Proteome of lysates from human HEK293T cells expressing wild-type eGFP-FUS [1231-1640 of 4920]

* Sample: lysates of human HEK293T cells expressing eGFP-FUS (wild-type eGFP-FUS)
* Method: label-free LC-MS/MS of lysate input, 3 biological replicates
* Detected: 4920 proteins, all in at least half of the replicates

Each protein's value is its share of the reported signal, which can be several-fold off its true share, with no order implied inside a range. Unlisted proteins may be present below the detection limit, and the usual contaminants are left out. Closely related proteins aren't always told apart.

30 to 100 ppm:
AAMP [Q13685]; AASS [Q9UDR5]; ABHD14B [Q96IU4]; ACAA2 [P42765]; ACADSB [P45954]; ACOT1 [Q86TX2]; ACSL4 [O60488]; ADI1 [Q9BV57]; ADRM1 [Q16186]; AGTRAP [Q6RW13]; AHCYL1/AHCYL2 [O43865]; AIP [O00170]; AK4 [P27144]; AKR7A2 [O43488]; ALDH5A1 [P51649]; ALDOC [P09972]; AMFR [Q9UKV5]; ANXA11 [P50995]; AP2M1 [Q96CW1]; API5 [Q9BZZ5].
ARF4 [P18085]; ARF5 [P84085]; ARHGAP17 [Q68EM7]; ARHGAP5 [Q13017]; ARHGEF2 [Q92974]; ARL3 [P36405]; ARL6IP1 [Q15041]; ARL8B [Q9NVJ2]; ARMC6 [Q6NXE6]; ARMT1 [Q9H993]; ARPC3 [O15145]; ARPC5 [O15511]; ASPM [Q8IZT6]; ATM [Q13315]; ATP2B1 [P20020]; ATP5PB [P24539]; ATP5PO [P48047]; ATP6V1E1 [P36543]; ATR [Q13535]; BAG3 [O95817].
BANF1 [O75531]; BICD2 [Q8TD16]; BLVRB [P30043]; BOD1L1 [Q8NFC6]; BOP1 [Q14137]; BTF3L4 [Q96K17]; CAPZA2 [P47755]; CARM1 [Q86X55]; CAST [P20810]; CAT [P04040]; CCDC124 [Q96CT7]; CCDC88A [Q3V6T2]; CDC5L [Q99459]; CDK2 [P24941]; CEP250 [Q9BV73]; CEP290 [O15078]; CHCHD2/CHCHD2P9 [Q9Y6H1]; CHD8 [Q9HCK8]; CIAO1 [O76071]; CIP2A [Q8TCG1].
CIT [O14578]; CLINT1 [Q14677]; CLPX [O76031]; CMTR1 [Q8N1G2]; CNP [P09543]; COA7 [Q96BR5]; COASY [Q13057]; COL6A1 [P12109]; COPS5 [Q92905]; COPS7A [Q9UBW8]; COPS7B [Q9H9Q2]; COTL1 [Q14019]; CPSF2 [Q9P2I0]; CPSF6 [Q16630]; CSK [P41240]; CSNK2A2 [P19784]; CSNK2B [P67870]; CTNND1 [O60716]; CUL2 [Q13617]; CUL3 [Q13618].
CYB5B [O43169]; CYP51A1 [Q16850]; CYRIB [Q9NUQ9]; DCAF1 [Q9Y4B6]; DCP1A [Q9NPI6]; DCPS [Q96C86]; DDI2 [Q5TDH0]; DENND4C [Q5VZ89]; DENR [O43583]; DHFR [P00374]; DHTKD1 [Q96HY7]; DIABLO [Q9NR28]; DIAPH2 [O60879]; DMXL1 [Q9Y485]; DNAJB11 [Q9UBS4]; DNAJC9 [Q8WXX5]; DRG1 [Q9Y295]; DRG2 [P55039]; DYNLL1 [P63167]; DYNLRB1 [Q9NP97].
EBP [Q15125]; ECI2 [O75521]; EDC3 [Q96F86]; EDRF1 [Q3B7T1]; EIF2B2 [P49770]; EIF3J [O75822]; EIF4A2 [Q14240]; EIF4E [P06730]; ELOVL5 [Q9NYP7]; EMC1 [Q8N766]; EML4 [Q9HC35]; ENO3 [P13929]; ERC1 [Q8IUD2]; ERCC6L [Q2NKX8]; EWSR1 [Q01844]; EXOC1 [Q9NV70]; EXOC2 [Q96KP1]; FAF1 [Q9UNN5]; FAF2 [Q96CS3]; FAH [P16930].
FAM136A [Q96C01]; FBL [P22087]; FDXR [P22570]; FHOD1 [Q9Y613]; FKBP15 [Q5T1M5]; FKBP5 [Q13451]; FRYL [O94915]; FTO [Q9C0B1]; G3BP2 [Q9UN86]; GAA [P10253]; GBE1 [Q04446]; GGCT [O75223]; GGH [Q92820]; GINS3 [Q9BRX5]; GINS4 [Q9BRT9]; GLA [P06280]; GLDC [P23378]; GLMN [Q92990]; GMPPB [Q9Y5P6]; GNB1 [P62873].
GNL1 [P36915]; GNPAT [O15228]; GNPDA1 [P46926]; GNPNAT1 [Q96EK6]; GPD1L [Q8N335]; GRB2 [P62993]; GRSF1 [Q12849]; GSTK1 [Q9Y2Q3]; GTPBP1 [O00178]; GYS1 [P13807]; HBS1L [Q9Y450]; HDAC1 [Q13547]; HDGFL2 [Q7Z4V5]; HEBP2 [Q9Y5Z4]; HEXB [P07686]; HIBADH [P31937]; HINT2 [Q9BX68]; HSDL2 [Q6YN16]; HSPA14 [Q0VDF9]; IDI1 [Q13907].
IFT25 [Q9Y547]; IGF2BP3 [O00425]; IMPDH1 [P20839]; IRGQ [Q8WZA9]; ISOC1 [Q96CN7]; ISOC2 [Q96AB3]; ITGB1 [P05556]; KDM1A [O60341]; KDM5C [P41229]; KHDRBS1 [Q07666]; KIF15 [Q9NS87]; KIF4A [O95239]; KMT2D [O14686]; KPNA4 [O00629]; LAMC1 [P11047]; LAMTOR1 [Q6IAA8]; LANCL1 [O43813]; LMAN1 [P49257]; LRP1 [Q07954]; LSM2 [Q9Y333].
LSM3 [P62310]; LSM4 [Q9Y4Z0]; LSS [P48449]; LYPLA1 [O75608]; LYPLA2 [O95372]; MAGED1 [Q9Y5V3]; MAGOHB [Q96A72]; MANF [P55145]; MAP2K2 [P36507]; MAPK3 [P27361]; MBOAT7 [Q96N66]; MCTS1 [Q9ULC4]; MESD [Q14696]; MIX23 [Q4VC31]; MKI67 [P46013]; MMUT [P22033]; MPDU1 [O75352]; MRPS22 [P82650]; MT-ATP6 [P00846]; MYCBP [Q99417].
MYDGF [Q969H8]; MYG1 [Q9HB07]; MYO1C [O00159]; NCBP1 [Q09161]; NEB [P20929]; NELFB [Q8WX92]; NHERF1 [O14745]; NIBAN2 [Q96TA1]; NIF3L1 [Q9GZT8]; NISCH [Q9Y2I1]; NIT2 [Q9NQR4]; NOP58 [Q9Y2X3]; NT5DC2 [Q9H857]; NTPCR [Q9BSD7]; NUDT21 [O43809]; NUP188 [Q5SRE5]; OGFOD1 [Q8N543]; OGFR [Q9NZT2]; OSGEP [Q9NPF4]; OXCT1 [P55809].
OXSR1 [O95747]; PACSIN2 [Q9UNF0]; PAK2 [Q13177]; PAPOLA [P51003]; PCBD1 [P61457]; PCM1 [Q15154]; PCYOX1 [Q9UHG3]; PDCL3 [Q9H2J4]; PDXDC1 [Q6P996]; PELP1 [Q8IZL8]; PES1 [O00541]; PFDN5 [Q99471]; PFDN6 [O15212]; PHPT1 [Q9NRX4]; PIH1D1 [Q9NWS0]; PIK3R4 [Q99570]; PIN4 [Q9Y237]; PLAA [Q9Y263]; PLCB3 [Q01970]; PLOD1 [Q02809].
PLOD3 [O60568]; PNPO [Q9NVS9]; PNPT1 [Q8TCS8]; POLA2 [Q14181]; POLDIP2 [Q9Y2S7]; POLR1C [O15160]; POLR3B [Q9NW08]; POP1 [Q99575]; PPFIA1 [Q13136]; PPIL1 [Q9Y3C6]; PPP1R12A [O14974]; PPP1R7 [Q15435]; PPP2R2A [P63151]; PPP2R5D [Q14738]; PPP4C [P60510]; PPT1 [P50897]; PREPL [Q4J6C6]; PRKAR1A [P10644]; PRPSAP1 [Q14558]; PRRC2B [Q5JSZ5].
PSAP [P07602]; PSMF1 [Q92530]; PTCD3 [Q96EY7]; PTGFRN [Q9P2B2]; PTK7 [Q13308]; PTPRF [P10586]; PTRHD1 [Q6GMV3]; PUM1 [Q14671]; PYCR1 [P32322]; QDPR [P09417]; QNG1 [Q5T6V5]; R3HDM1 [Q15032]; RAB10 [P61026]; RAB11A [P62491]; RAB21 [Q9UL25]; RAB2A [P61019]; RAB6A [P20340]; RABGAP1 [Q9Y3P9]; RABL6 [Q3YEC7]; RAC1 [P63000].
RALGAPB [Q86X10]; RANBP3 [Q9H6Z4]; RAP1B/RAP1BL [P61224]; RAP1GDS1 [P52306]; RAVER1 [Q8IY67]; RBBP6 [Q7Z6E9]; RBM8A [Q9Y5S9]; RBMX [P38159]; RCN2 [Q14257]; RFK [Q969G6]; RIDA [P52758]; RIF1 [Q5UIP0]; RPAP3 [Q9H6T3]; RPL36A [P83881]; RPL37A [P61513]; RPS29 [P62273]; RPS6KA3 [P51812]; RRM2 [P31350]; RTN4 [Q9NQC3]; RUFY1 [Q96T51].
S100A11 [P31949]; SAAL1 [Q96ER3]; SALL2 [Q9Y467]; SAR1B [Q9Y6B6]; SBF1 [O95248]; SBNO1 [A3KN83]; SCRN1 [Q12765]; SCYL1 [Q96KG9]; SCYL2 [Q6P3W7]; SDCBP [O00560]; SEC22B [O75396]; SEC23B [Q15437]; SEC24A [O95486]; SEC61A1 [P61619]; SF3A2 [Q15428]; SFXN1 [Q9H9B4]; SH3BGRL [O75368]; SH3GLB1 [Q9Y371]; SIN3A [Q96ST3]; SKP1 [P63208].
SLC1A5 [Q15758]; SLC35B2 [Q8TB61]; SLC4A1AP [Q9BWU0]; SMARCAD1 [Q9H4L7]; SNRNP70 [P08621]; SNRPA [P09012]; SNRPA1 [P09661]; SNRPB/SNRPN [P14678]; SNX1 [Q13596]; SNX12 [Q9UMY4]; SNX5 [Q9Y5X3]; SNX6 [Q9UNH7]; SON [P18583]; SPART [Q8N0X7]; SPTLC1 [O15269]; SRP54 [P61011]; SRP9 [P49458]; SRSF2 [Q01130]; SRSF3 [P84103]; SRSF6 [Q13247].
SSR4 [P51571]; STAT3 [P40763]; STK26 [Q9P289]; STOML2 [Q9UJZ1]; STRN [O43815]; STUB1 [Q9UNE7]; STX12 [Q86Y82]; SUMO2 [P61956]; TACO1 [Q9BSH4]; TARDBP [Q13148]; TARS2 [Q9BW92]; TBC1D15 [Q8TC07]; TBCB [Q99426]; TCEA1 [P23193]; TELO2 [Q9Y4R8]; THOC2 [Q8NI27]; THOC3 [Q96J01]; THUMPD1 [Q9NXG2]; TIGAR [Q9NQ88]; TLE3 [Q04726].
TMED9 [Q9BVK6]; TMEM165 [Q9HC07]; TMEM205 [Q6UW68]; TMEM263 [Q8WUH6]; TMEM43 [Q9BTV4]; TMOD3 [Q9NYL9]; TOMM70 [O94826]; TP53 [P04637]; TRIM33 [Q9UPN9]; TRIM4 [Q9C037]; TST [Q16762]; TTC1 [Q99614]; TTC28 [Q96AY4]; TTC4 [O95801]; TUBGCP2 [Q9BSJ2]; TWF1 [Q12792]; TXNDC12 [O95881]; TYMS [P04818]; U2AF1 [Q01081]; UBAP2 [Q5T6F2].
UBE2C [O00762]; UBE2S [Q16763]; UBE2T [Q9NPD8]; UBE2V1 [Q13404]; UBE3A [Q05086]; UBE3C [Q15386]; UBE4A [Q14139]; UBLCP1 [Q8WVY7]; UBR2 [Q8IWV8]; UFC1 [Q9Y3C8]; UGDH [O60701]; UPF2 [Q9HAU5]; USP10 [Q14694]; VAMP3 [Q15836]; VKORC1L1 [Q8N0U8]; VPS26A [O75436]; VPS4A [Q9UN37]; VWA8 [A3KMH1]; WAPL [Q7Z5K2]; WASHC4 [Q2M389].
WASHC5 [Q12768]; WDR12 [Q9GZL7]; XPO6 [Q96QU8]; YBX3 [P16989]; YKT6 [O15498]; YTHDF2 [Q9Y5A9]; ZC3H4 [Q9UPT8]; ZFYVE16 [Q7Z3T8]; ZNRD2 [O60232]; ZW10 [O43264].